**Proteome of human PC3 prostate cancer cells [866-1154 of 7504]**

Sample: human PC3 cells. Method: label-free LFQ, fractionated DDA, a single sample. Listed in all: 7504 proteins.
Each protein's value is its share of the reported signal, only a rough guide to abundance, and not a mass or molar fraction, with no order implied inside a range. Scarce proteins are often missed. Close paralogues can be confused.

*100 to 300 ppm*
gene_name	description
A0A096LPI6	
ABCF2	ATP-binding cassette sub-family F member 2
ABHD10	Palmitoyl-protein thioesterase ABHD10, mitochondrial
ABHD14B	Putative protein-lysine deacylase ABHD14B
ACACA	Acetyl-CoA carboxylase 1
ACAT2	Acetyl-CoA acetyltransferase, cytosolic
ACBD3	Golgi resident protein GCP60
ACP1	Low molecular weight phosphotyrosine protein phosphatase
ACSL3	Fatty acid CoA ligase Acsl3
ACTR1A	Alpha-centractin
AFG3L2	Mitochondrial inner membrane m-AAA protease component AFG3L2
AIMP1	Aminoacyl tRNA synthase complex-interacting multifunctional protein 1
AIMP2	Aminoacyl tRNA synthase complex-interacting multifunctional protein 2
AIP	peptidylprolyl isomerase
ALDH3A2	Aldehyde dehydrogenase family 3 member A2
AP1G1	AP-1 complex subunit gamma-1
AP2M1	AP-2 complex subunit mu
API5	Apoptosis inhibitor 5
APMAP	Adipocyte plasma membrane-associated protein
APP	Amyloid-beta precursor protein
ARHGAP1	Rho GTPase-activating protein 1
ARHGEF1	Rho guanine nucleotide exchange factor 1
ARL8B	ADP-ribosylation factor-like protein 8B
ARPC3	Actin-related protein 2/3 complex subunit 3
ARPC5	Actin-related protein 2/3 complex subunit 5
ATP2B1	Plasma membrane calcium-transporting ATPase 1
ATP5F1D	ATP synthase F(1) complex subunit delta, mitochondrial
ATP5PD	ATP synthase peripheral stalk subunit d, mitochondrial
ATP6V1B2	V-type proton ATPase subunit B, brain isoform
ATP6V1C1	V-type proton ATPase subunit C 1
ATP8B1	Phospholipid-transporting ATPase IC
ATXN10	Ataxin-10
B2M	Beta-2-microglobulin
B4DLN1	Mitochondrial dicarboxylate carrier
BOLA2	BolA-like protein 2
BRIX1	Ribosome biogenesis protein BRX1 homolog
BUB3	Mitotic checkpoint protein BUB3
C11orf68	UPF0696 protein C11orf68
CAB39	Calcium-binding protein 39
CAMK2G	calcium/calmodulin-dependent protein kinase
CAPRIN1	Caprin-1
CAV1	Caveolin-1
CCDC6	Coiled-coil domain-containing protein 6
CD59	CD59 glycoprotein
CD63	CD63 antigen
CDC5L	Cell division cycle 5-like protein
CDCP1	CUB domain-containing protein 1
CDK11A	Cyclin-dependent kinase 11A
CEP170	Centrosomal protein of 170 kDa
CHCHD3	MICOS complex subunit MIC19
CIP29	CIP29 protein
CLIP2	CAP-Gly domain-containing linker protein 2
CLTB	Clathrin light chain B
CNDP2	Cytosolic non-specific dipeptidase
CNOT1	CCR4-NOT transcription complex subunit 1
CNPY2	Canopy FGF signaling regulator 2
COPS2	COP9 signalosome complex subunit 2
COPS4	COP9 signalosome complex subunit 4
COX5A	Cytochrome c oxidase subunit 5A, mitochondrial
COX5B	Cytochrome c oxidase subunit 5B, mitochondrial
CPOX	Oxygen-dependent coproporphyrinogen-III oxidase, mitochondrial
CSRP1	Cysteine and glycine-rich protein 1
CTNNB1	Catenin beta-1
CUL4B	Cullin-4B
CYB5A	Cytochrome b5
CYB5R1	NADH-cytochrome b5 reductase 1
DAD1	Dolichyl-diphosphooligosaccharide--protein glycosyltransferase subunit DAD1
DAP	Death-associated protein 1
DBNL	Drebrin-like protein
DDAH2	Putative hydrolase DDAH2
DDT/DDTL	D-dopachrome decarboxylase
DDX39A	ATP-dependent RNA helicase DDX39A
DDX42	ATP-dependent RNA helicase DDX42
DDX46	Probable ATP-dependent RNA helicase DDX46
DIAPH1	Protein diaphanous homolog 1
DKC1	H/ACA ribonucleoprotein complex subunit DKC1
DNAJA2	DnaJ homolog subfamily A member 2
DNAJB11	DnaJ homolog subfamily B member 11
DNAJC8	DnaJ homolog subfamily C member 8
DNM1L	Dynamin-1-like protein
DPP9	Dipeptidyl peptidase 9
DSP	Desmoplakin
DUT	Deoxyuridine 5'-triphosphate nucleotidohydrolase, mitochondrial
DYNLL1	Dynein light chain 1, cytoplasmic
ECPAS	Proteasome adapter and scaffold protein ECM29
EEA1	Early endosome antigen 1
EIF1AX	Eukaryotic translation initiation factor 1A, X-chromosomal
EIF2A	Eukaryotic translation initiation factor 2A
EIF3H	Eukaryotic translation initiation factor 3 subunit H
EIF4E	Eukaryotic translation initiation factor 4E
ENAH	Protein enabled homolog
ENSA	Alpha-endosulfine
EPS8L2	Epidermal growth factor receptor kinase substrate 8-like protein 2
ERP44	Endoplasmic reticulum resident protein 44
ESYT2	Extended synaptotagmin-2
ETFA	Electron transfer flavoprotein subunit alpha, mitochondrial
FAF2	FAS-associated factor 2
FAM120A	Constitutive coactivator of PPAR-gamma-like protein 1
FAM162A	Protein FAM162A
FAU	Ubiquitin-like FUBI-ribosomal protein eS30 fusion protein
FDPS	Farnesyl pyrophosphate synthase
FDXR	NADPH:adrenodoxin oxidoreductase, mitochondrial
FHL1	Four and a half LIM domains protein 1
FLII	Protein flightless-1 homolog
FTSJ3	pre-rRNA 2'-O-ribose RNA methyltransferase FTSJ3
FUBP3	Far upstream element-binding protein 3
FUS	RNA-binding protein FUS
GEMIN5	Gem-associated protein 5
GIPC1	PDZ domain-containing protein GIPC1
GLOD4	
GMPPA	Mannose-1-phosphate guanylyltransferase regulatory subunit alpha
GNAS	Guanine nucleotide-binding protein G(s) subunit alpha isoforms short
GOLGA3	Golgin subfamily A member 3
GOLGA4	Golgin subfamily A member 4
GPHN	Gephyrin
GRSF1	G-rich sequence factor 1
GSDMD	Gasdermin-D
GSR	Glutathione reductase, mitochondrial
GSS	Glutathione synthetase
GSTK1	Glutathione S-transferase kappa 1
GSTM3	Glutathione S-transferase Mu 3
H1-3	Histone H1.3
H1-4	Histone H1.4
H2AC21	Histone H2A type 2-B
HCFC1	Host cell factor 1
HDAC1	Histone deacetylase 1
HEATR1	HEAT repeat-containing protein 1
HMGB2	High mobility group protein B2
HMGN1	Non-histone chromosomal protein HMG-14
HNRNPUL1	Heterogeneous nuclear ribonucleoprotein U-like protein 1
IDH2	Isocitrate dehydrogenase [NADP], mitochondrial
IDH3A	Isocitrate dehydrogenase [NAD] subunit alpha, mitochondrial
IGF2R	Cation-independent mannose-6-phosphate receptor
IMPA1	Inositol monophosphatase 1
INF2	Inverted formin-2
IPO4	Importin-4
KPNA1	Importin subunit alpha-5
KPNA4	Importin subunit alpha-3
KRAS	GTPase KRas
LARP1	La-related protein 1
LRPAP1	Alpha-2-macroglobulin receptor-associated protein
ME1	NADP-dependent malic enzyme
MIA3	Transport and Golgi organization protein 1 homolog
MTAP	S-methyl-5'-thioadenosine phosphorylase
MTCH2	Mitochondrial carrier homolog 2
NAP1L4	Nucleosome assembly protein 1-like 4
NAPA	Alpha-soluble NSF attachment protein
NAT10	RNA cytidine acetyltransferase
NDUFS1	NADH-ubiquinone oxidoreductase 75 kDa subunit, mitochondrial
NDUFS2	NADH dehydrogenase [ubiquinone] iron-sulfur protein 2, mitochondrial
NENF	Neudesin
NHERF1	Na(+)/H(+) exchange regulatory cofactor NHE-RF1
NHERF2	Na(+)/H(+) exchange regulatory cofactor NHE-RF2
NIT2	Omega-amidase NIT2
NMT1	Glycylpeptide N-tetradecanoyltransferase 1
NOMO1	BOS complex subunit NOMO1
NOP2	28S rRNA (cytosine(4447)-C(5))-methyltransferase
NQO1	NAD(P)H dehydrogenase [quinone] 1
NUDT21	Cleavage and polyadenylation specificity factor subunit 5
NUDT5	ADP-sugar pyrophosphatase
NUP214	Nuclear pore complex protein Nup214
NUTF2	Nuclear transport factor 2
OSBP	Oxysterol-binding protein 1
OXSR1	Serine/threonine-protein kinase OSR1
PC	Pyruvate carboxylase, mitochondrial
PDAP1	28 kDa heat- and acid-stable phosphoprotein
PDCD11	Protein RRP5 homolog
PDCD6	Programmed cell death protein 6
PDLIM7	PDZ and LIM domain protein 7
PECI	Enoyl-CoA delta isomerase 2
PEPD	Xaa-Pro dipeptidase
PFAS	Phosphoribosylformylglycinamidine synthase
PFDN2	Prefoldin subunit 2
PFDN6	Prefoldin subunit 6
PGM3	Phosphoacetylglucosamine mutase
PGM5	Phosphoglucomutase-like protein 5
PITPNB	Phosphatidylinositol transfer protein beta isoform
PLOD1	Procollagen-lysine,2-oxoglutarate 5-dioxygenase 1
PMPCA	Mitochondrial-processing peptidase subunit alpha
PNN	Pinin
PNPO	Pyridoxine-5'-phosphate oxidase
PNPT1	Polyribonucleotide nucleotidyltransferase 1, mitochondrial
PON2	Serum paraoxonase/arylesterase 2
POR	NADPH--cytochrome P450 reductase
PPM1G	Protein phosphatase 1G
PPME1	Protein phosphatase methylesterase 1
PPP1CB	Serine/threonine-protein phosphatase PP1-beta catalytic subunit
PPP6R3	Serine/threonine-protein phosphatase 6 regulatory subunit 3
PRKACB	cAMP-dependent protein kinase catalytic subunit beta
PRKAR2A	cAMP-dependent protein kinase type II-alpha regulatory subunit
PRMT5	Protein arginine N-methyltransferase 5
PRPF40A	Pre-mRNA-processing factor 40 homolog A
PRPF6	Pre-mRNA-processing factor 6
PRPS1	Ribose-phosphate pyrophosphokinase 1
PSMB2	Proteasome subunit beta type-2
PSMB6	Proteasome subunit beta type-6
PSMB7	Proteasome subunit beta type-7
PSMD4	26S proteasome non-ATPase regulatory subunit 4
PSMD5	26S proteasome non-ATPase regulatory subunit 5
PSMD9	26S proteasome non-ATPase regulatory subunit 9
PSME2	Proteasome activator complex subunit 2
PSPC1	Paraspeckle component 1
Q59EC0	Double-stranded RNA-specific adenosine deaminase
RAB10	Ras-related protein Rab-10
RAB1A	Ras-related protein Rab-1A
RAB6A	Ras-related protein Rab-6A
RBM12	RNA-binding protein 12
RBM3	RNA-binding protein 3
RBM39	RNA-binding protein 39
RBM4	RNA-binding protein 4
RCC2	Protein RCC2
RDH11	Retinol dehydrogenase 11
RDX	Radixin
RECQL	ATP-dependent DNA helicase Q1
RNF213	E3 ubiquitin-protein ligase RNF213
RNPEP	Aminopeptidase B
ROCK2	Rho-associated protein kinase 2
RPL21	Large ribosomal subunit protein eL21
RPL35	Large ribosomal subunit protein uL29
RPL36AL	Ribosomal protein eL42-like
RPS6KA1	Ribosomal protein S6 kinase alpha-1
RRP12	RRP12-like protein
SACM1L	Phosphatidylinositol-3-phosphatase SAC1
SAMHD1	Deoxynucleoside triphosphate triphosphohydrolase SAMHD1
SART1	U4/U6.U5 tri-snRNP-associated protein 1
SART3	Spliceosome associated factor 3, U4/U6 recycling protein
SCAMP3	Secretory carrier-associated membrane protein 3
SCRIB	Protein scribble homolog
SCRN1	Secernin-1
SCYL1	N-terminal kinase-like protein
SEC13	Protein SEC13 homolog
SEC16A	Protein transport protein sec16
SERPINB1	Leukocyte elastase inhibitor
SFXN1	Sideroflexin-1
SFXN3	Sideroflexin-3
SLC12A2	Solute carrier family 12 member 2
SLC25A1	Tricarboxylate transport protein, mitochondrial
SLC25A13	Electrogenic aspartate/glutamate antiporter SLC25A13, mitochondrial
SLC35F3	Solute carrier family 35 member F3
SLIRP	SRA stem-loop-interacting RNA-binding protein, mitochondrial
SMARCA5	SWI/SNF-related matrix-associated actin-dependent regulator of chromatin subfamily A member 5
SMARCC2	SWI/SNF complex subunit SMARCC2
SMC4	Structural maintenance of chromosomes protein 4
SMS	Spermine synthase
SNRPA1	U2 small nuclear ribonucleoprotein A'
SNRPB/SNRPN	Small nuclear ribonucleoprotein-associated proteins B and B'
SNRPD3	Small nuclear ribonucleoprotein Sm D3
SNU13	NHP2-like protein 1
SON	Protein SON
SQOR	Sulfide:quinone oxidoreductase, mitochondrial
SQSTM1	Sequestosome-1
SRP72	Signal recognition particle subunit SRP72
SRSF6	Serine/arginine-rich splicing factor 6
STT3A	Dolichyl-diphosphooligosaccharide--protein glycosyltransferase subunit STT3A
SUB1	Activated RNA polymerase II transcriptional coactivator p15
SUCLA2	Succinyl-CoA ligase subunit beta
SUCLG2	Succinate--CoA ligase [GDP-forming] subunit beta, mitochondrial
SYPL1	Synaptophysin like 1
TBL2	Transducin beta-like protein 2
TFG	Protein TFG
TMED9	Transmembrane emp24 domain-containing protein 9
TMEM109	Voltage-gated monoatomic cation channel TMEM109
TMEM43	Transmembrane protein 43
TNPO3	Transportin-3
TOMM34	Mitochondrial import receptor subunit TOM34
TOP2B	DNA topoisomerase 2-beta
TPP2	Tripeptidyl-peptidase 2
TRA2B	Transformer-2 protein homolog beta
TSPO	Translocator protein
TTC1	Tetratricopeptide repeat protein 1
TUBB2B	Tubulin beta-2B chain
TYMS	Thymidylate synthase
UAP1	UDP-N-acetylhexosamine pyrophosphorylase
UBA2	SUMO-activating enzyme subunit 2
UBE2I	SUMO-conjugating enzyme UBC9
UBE2Z	Ubiquitin-conjugating enzyme E2 Z
UBXN1	UBX domain-containing protein 1
UQCRB	Cytochrome b-c1 complex subunit 7
UQCRFS1/UQCRFS1P1	Cytochrome b-c1 complex subunit Rieske, mitochondrial
USP7	Ubiquitin carboxyl-terminal hydrolase 7
VAMP3	Vesicle-associated membrane protein 3
VDAC3	Non-selective voltage-gated ion channel VDAC3
VPS26A	Vacuolar protein sorting-associated protein 26A
VPS29	Vacuolar protein sorting-associated protein 29
VPS4B	Vacuolar protein sorting-associated protein 4B
WDHD1	WD repeat and HMG-box DNA-binding protein 1
XPO7	Exportin-7
YKT6	Synaptobrevin homolog YKT6
ZC3HAV1	Zinc finger CCCH-type containing, antiviral 1